Title: RPL29 – Large ribosomal subunit protein eL29, Saccharomyces cerevisiae

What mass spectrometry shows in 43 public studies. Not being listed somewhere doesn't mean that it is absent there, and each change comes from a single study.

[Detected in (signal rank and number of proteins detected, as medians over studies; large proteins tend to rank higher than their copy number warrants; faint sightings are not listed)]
cultured cells  no. 700 of 3200 (36 studies, middle half 410 to 1600)

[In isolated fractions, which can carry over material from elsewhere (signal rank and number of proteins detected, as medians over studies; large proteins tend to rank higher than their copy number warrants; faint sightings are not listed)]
cultured cells, 78,000 g pellet  no. 200 of 2800 (1 study)
cultured cells, 1,000 g pellet  no. 280 of 3900 (1 study)
cultured cells, crude membranes  no. 310 of 3500 (1 study)
cultured cells, nucleus  no. 300 of 3300 (1 study)
cultured cells, 3,000 g pellet  no. 390 of 3900 (1 study)
cultured cells, 12,000 g pellet  no. 680 of 3600 (1 study)
cultured cells, carbonate-washed membranes  no. 640 of 2900 (1 study)
cultured cells, cytosol  no. 650 of 2600 (1 study)
cultured cells, chromatin  no. 860 of 4000 (1 study)
cultured cells, 24,000 g pellet  no. 840 of 3400 (1 study)
cultured cells, 6,000 g pellet  no. 1100 of 4000 (1 study)

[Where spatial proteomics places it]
ribosome  yeast cells

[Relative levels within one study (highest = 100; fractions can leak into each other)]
fractions of cultured cells: crude membranes 100, ER membranes, Rtn1 immunoisolation 59, carbonate-washed membranes 56, whole 47
fractions of cultured cells: 100 kDa filter retentate 100

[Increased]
tif51A-3 eIF5A mutant vs wild-type, both at 25°C — Saccharomyces cerevisiae BY4741 cells grown in YPD — 1.7× (n=3)

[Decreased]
Zeocin vs untreated, in wild-type cells — chromatin fraction of alpha-factor G1-arrested Saccharomyces cerevisiae cells — 1.5× (n=3)
10 h vs 0 h in sporulation medium — diploid SK1 budding yeast cells — 1.5× (n=3)

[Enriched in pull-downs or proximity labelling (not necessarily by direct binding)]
Tpk1-TurboID pull-down vs wild type without TurboID — streptavidin pull-downs from Saccharomyces cerevisiae cells — 15× (n=2)

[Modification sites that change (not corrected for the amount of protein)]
S31 phosphorylation (P05747): nitrogen starvation vs exponential growth, wild type — Saccharomyces cerevisiae wild-type cells grown in synthetic dextrose complete medium — 1.8× higher (n=6)
T8 phosphorylation (P05747): nitrogen starvation vs exponential growth, wild type — Saccharomyces cerevisiae wild-type cells grown in synthetic dextrose complete medium — 2.9× higher (n=6)